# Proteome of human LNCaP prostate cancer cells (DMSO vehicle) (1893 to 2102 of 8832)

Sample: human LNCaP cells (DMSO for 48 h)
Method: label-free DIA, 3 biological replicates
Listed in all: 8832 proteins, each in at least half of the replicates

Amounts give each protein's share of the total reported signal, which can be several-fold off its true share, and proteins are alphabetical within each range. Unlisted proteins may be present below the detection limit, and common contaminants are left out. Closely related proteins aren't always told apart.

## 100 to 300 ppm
ADGRG6 (Adhesion G-protein coupled receptor G6)
AMPD2 (AMP deaminase 2)
C5orf22 (UPF0489 protein C5orf22)
CCDC124 (Coiled-coil domain-containing protein 124)
CTSH (Pro-cathepsin H)
FAAH (Fatty-acid amide hydrolase 1)
FIP1L1 (Pre-mRNA 3'-end-processing factor FIP1)
GALNT2 (Polypeptide N-acetylgalactosaminyltransferase 2)
IMP3 (U3 small nucleolar ribonucleoprotein protein IMP3)
LAS1L (Ribosomal biogenesis protein LAS1L)
LIPA (Lysosomal acid lipase/cholesteryl ester hydrolase)
MOSPD2 (Motile sperm domain-containing protein 2)
MRPL18 (Large ribosomal subunit protein uL18m)
MRPL27 (Large ribosomal subunit protein bL27m)
MRPS34 (Small ribosomal subunit protein mS34)
NLRX1 (NLR family member X1)
PAIP1 (Polyadenylate-binding protein-interacting protein 1)
PEF1 (Peflin)
PGGT1B (Geranylgeranyl transferase type-1 subunit beta)
PODXL (Podocalyxin)
POFUT1 (GDP-fucose protein O-fucosyltransferase 1)
SLC25A16 (Solute carrier family 25 member 16)
SLC27A4 (Long-chain fatty acid transport protein 4)
TP53RK (EKC/KEOPS complex subunit TP53RK)
TRAPPC5 (Trafficking protein particle complex subunit 5)
TRMT10C (tRNA methyltransferase 10 homolog C)
TXNDC12 (Thioredoxin domain-containing protein 12)

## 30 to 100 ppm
ABCC1 (Multidrug resistance-associated protein 1)
ACSM3 (Acyl-coenzyme A synthetase ACSM3, mitochondrial)
ADD1 (Alpha-adducin)
ALCAM (CD166 antigen)
ALG8 (Dolichyl pyrophosphate Glc1Man9GlcNAc2 alpha-1,3-glucosyltransferase)
ARFGAP3 (ADP-ribosylation factor GTPase-activating protein 3)
ARMC6 (Armadillo repeat-containing protein 6)
ARPC5L (Actin-related protein 2/3 complex subunit 5-like protein)
ASCC2 (Activating signal cointegrator 1 complex subunit 2)
ASPH (Aspartyl/asparaginyl beta-hydroxylase)
ATP2B1 (Plasma membrane calcium-transporting ATPase 1)
C12orf57 (Protein C10)
CDK2 (Cyclin-dependent kinase 2)
CEBPZ (CCAAT/enhancer-binding protein zeta)
CHERP (Calcium homeostasis endoplasmic reticulum protein)
CISD2 (CDGSH iron-sulfur domain-containing protein 2)
CISD3 (CDGSH iron-sulfur domain-containing protein 3, mitochondrial)
CLPB (Mitochondrial disaggregase)
CLPP (ATP-dependent Clp protease proteolytic subunit, mitochondrial)
CLTCL1 (Clathrin heavy chain 2)
CNP (2',3'-cyclic-nucleotide 3'-phosphodiesterase)
COBLL1 (Cordon-bleu protein-like 1)
COG1 (Conserved oligomeric Golgi complex subunit 1)
COPS6 (COP9 signalosome complex subunit 6)
COPS8 (COP9 signalosome complex subunit 8)
COQ9 (Ubiquinone biosynthesis protein COQ9, mitochondrial)
CTBP2 (C-terminal-binding protein 2)
CUL1 (Cullin-1)
CUL4A (Cullin-4A)
DAD1 (Dolichyl-diphosphooligosaccharide--protein glycosyltransferase subunit DAD1)
DBNL (Drebrin-like protein)
DDI2 (Protein DDI1 homolog 2)
DDRGK1 (DDRGK domain-containing protein 1)
DDX41 (Probable ATP-dependent RNA helicase DDX41)
DDX50 (ATP-dependent RNA helicase DDX50)
DFFA (DNA fragmentation factor subunit alpha)
DIMT1 (Dimethyladenosine transferase)
DNPEP (Aspartyl aminopeptidase)
DYNC1LI2 (Cytoplasmic dynein 1 light intermediate chain 2)
EHD4 (EH domain-containing protein 4)
ENDOG (Endonuclease G, mitochondrial)
ENY2 (Transcription and mRNA export factor ENY2)
EPB41 (Protein 4.1)
EPS15 (Epidermal growth factor receptor substrate 15)
ERP44 (Endoplasmic reticulum resident protein 44)
EXOSC7 (Exosome complex component RRP42)
EXOSC9 (Exosome complex component RRP45)
FAHD2A (Oxaloacetate tautomerase FAHD2A, mitochondrial)
FAM3C (Protein FAM3C)
FASTKD2 (FAST kinase domain-containing protein 2, mitochondrial)
FASTKD5 (FAST kinase domain-containing protein 5, mitochondrial)
FKBP15 (FK506-binding protein 15)
FLOT2 (Flotillin-2)
FOCAD (Focadhesin)
GCLM (Glutamate--cysteine ligase regulatory subunit)
GEMIN4 (Gem-associated protein 4)
GEMIN5 (Gem-associated protein 5)
GFM2 (Ribosome-releasing factor 2, mitochondrial)
GGT1 (Glutathione hydrolase 1 proenzyme)
GIGYF2 (GRB10-interacting GYF protein 2)
GLG1 (Golgi apparatus protein 1)
GNAI2 (Guanine nucleotide-binding protein G(i) subunit alpha-2)
GPHN (Gephyrin)
GSTK1 (Glutathione S-transferase kappa 1)
GTF2F2 (General transcription factor IIF subunit 2)
GTF3C4 (General transcription factor 3C polypeptide 4)
HP1BP3 (Heterochromatin protein 1-binding protein 3)
HPCAL1 (Hippocalcin-like protein 1)
HPS6 (BLOC-2 complex member HPS6)
KNTC1 (Kinetochore-associated protein 1)
KTN1 (Kinectin)
LACTB (Serine beta-lactamase-like protein LACTB, mitochondrial)
LARP4 (La-related protein 4)
LIMA1 (LIM domain and actin-binding protein 1)
LIMS1 (LIM and senescent cell antigen-like-containing domain protein 1)
LPP (Lipoma-preferred partner)
LSM8 (U6 snRNA-associated Sm-like protein LSm8)
MAP7D1 (MAP7 domain-containing protein 1)
MCMBP (Mini-chromosome maintenance complex-binding protein)
MED1 (Mediator of RNA polymerase II transcription subunit 1)
MEPCE (7SK snRNA methylphosphate capping enzyme)
METTL26 (Methyltransferase-like 26)
MRPL38 (Large ribosomal subunit protein mL38)
MTG1 (Mitochondrial ribosome-associated GTPase 1)
NACC1 (Nucleus accumbens-associated protein 1)
NDUFB7 (NADH dehydrogenase [ubiquinone] 1 beta subcomplex subunit 7)
NFIC (Nuclear factor 1 C-type)
NOC2L (Nucleolar complex protein 2 homolog)
NOP9 (Nucleolar protein 9)
NPLOC4 (Nuclear protein localization protein 4 homolog)
NUDT2 (Bis(5'-nucleosyl)-tetraphosphatase [asymmetrical])
NUDT8 (Mitochondrial coenzyme A diphosphatase NUDT8)
NUP107 (Nuclear pore complex protein Nup107)
NUP35 (Nucleoporin NUP35)
OPA1 (Dynamin-like GTPase OPA1, mitochondrial)
P4HA1 (Prolyl 4-hydroxylase subunit alpha-1)
PAK1IP1 (p21-activated protein kinase-interacting protein 1)
PAPOLA (Poly(A) polymerase alpha)
PARS2 (Probable proline--tRNA ligase, mitochondrial)
PFDN5 (Prefoldin subunit 5)
PGP (Glycerol-3-phosphate phosphatase)
PHYKPL (5-phosphohydroxy-L-lysine phospho-lyase)
PLGRKT (Plasminogen receptor (KT))
POLR2A (DNA-directed RNA polymerase II subunit RPB1)
POLR2B (DNA-directed RNA polymerase II subunit RPB2)
POR (NADPH--cytochrome P450 reductase)
PPP2R5C (Serine/threonine-protein phosphatase 2A 56 kDa regulatory subunit gamma isoform)
PPP4C (Serine/threonine-protein phosphatase 4 catalytic subunit)
PRKCD (Protein kinase C delta type)
PTGR1 (Prostaglandin reductase 1)
PTGR3 (Prostaglandin reductase 3)
PUS7 (Pseudouridylate synthase 7 homolog)
PYM1 (Partner of Y14 and mago)
RAB27A (Ras-related protein Rab-27A)
RAB3A (Ras-related protein Rab-3A)
RAB3D (Ras-related protein Rab-3D)
RALB (Ras-related protein Ral-B)
RANBP6 (Ran-binding protein 6)
RCN1 (Reticulocalbin-1)
RFC3 (Replication factor C subunit 3)
RHOC (Rho-related GTP-binding protein RhoC)
RPP40 (Ribonuclease P protein subunit p40)
RRM2B (Ribonucleoside-diphosphate reductase subunit M2 B)
RRP1B (Ribosomal RNA processing protein 1 homolog B)
SCO1 (Protein SCO1 homolog, mitochondrial)
SDAD1 (Protein SDA1 homolog)
SDHC (Succinate dehydrogenase cytochrome b560 subunit, mitochondrial)
SEC24B (Protein transport protein Sec24B)
SFXN2 (Sideroflexin-2)
SH3GLB2 (Endophilin-B2)
SLC12A2 (Solute carrier family 12 member 2)
SLC35B2 (Adenosine 3'-phospho 5'-phosphosulfate transporter 1)
SLC4A1AP (Kanadaptin)
SMC1A (Structural maintenance of chromosomes protein 1A)
SMC2 (Structural maintenance of chromosomes protein 2)
SMC3 (Structural maintenance of chromosomes protein 3)
SMIM12 (Small integral membrane protein 12)
SNRNP27 (U4/U6.U5 small nuclear ribonucleoprotein 27 kDa protein)
SNRNP40 (U5 small nuclear ribonucleoprotein 40 kDa protein)
SPAG9 (C-Jun-amino-terminal kinase-interacting protein 4)
SPG21 (Maspardin)
SRPK1 (SRSF protein kinase 1)
SRPRA (Signal recognition particle receptor subunit alpha)
SSBP1 (Single-stranded DNA-binding protein, mitochondrial)
SUCLA2 (Succinate--CoA ligase [ADP-forming] subunit beta, mitochondrial)
SYPL1 (Synaptophysin-like protein 1)
TAF15 (TATA-binding protein-associated factor 2N)
TBCD (Tubulin-specific chaperone D)
TES (Testin)
THOC6 (THO complex subunit 6)
TIMMDC1 (Complex I assembly factor TIMMDC1, mitochondrial)
TMED2 (Transmembrane emp24 domain-containing protein 2)
TMEM192 (Transmembrane protein 192)
TMX4 (Thioredoxin-related transmembrane protein 4)
TOMM20 (Mitochondrial import receptor subunit TOM20 homolog)
TOP2A (DNA topoisomerase 2-alpha)
TOX4 (TOX high mobility group box family member 4)
TPR (Nucleoprotein TPR)
TRAPPC4 (Trafficking protein particle complex subunit 4)
TRMT1L (tRNA (guanine(27)-N(2))-dimethyltransferase)
TSEN34 (tRNA-splicing endonuclease subunit Sen34)
TSN (Translin)
TSR1 (Pre-rRNA-processing protein TSR1 homolog)
TSR2 (Pre-rRNA-processing protein TSR2 homolog)
TXN2 (Thioredoxin, mitochondrial)
UBA3 (NEDD8-activating enzyme E1 catalytic subunit)
UBE2C (Ubiquitin-conjugating enzyme E2 C)
UBE2H (Ubiquitin-conjugating enzyme E2 H)
UBE3C (Ubiquitin-protein ligase E3C)
UFC1 (Ubiquitin-fold modifier-conjugating enzyme 1)
USP10 (Ubiquitin carboxyl-terminal hydrolase 10)
UTP14A (U3 small nucleolar RNA-associated protein 14 homolog A)
UTP18 (U3 small nucleolar RNA-associated protein 18 homolog)
UTP3 (Something about silencing protein 10)
VRK1 (Serine/threonine-protein kinase VRK1)
VTA1 (Vacuolar protein sorting-associated protein VTA1 homolog)
XPC (DNA repair protein complementing XP-C cells)
YBX1 (Y-box-binding protein 1)
YBX3 (Y-box-binding protein 3)
YRDC (Threonylcarbamoyl-AMP synthase)
YWHAH (14-3-3 protein eta)
ZPR1 (Zinc finger protein ZPR1)
ZWILCH (Protein zwilch homolog)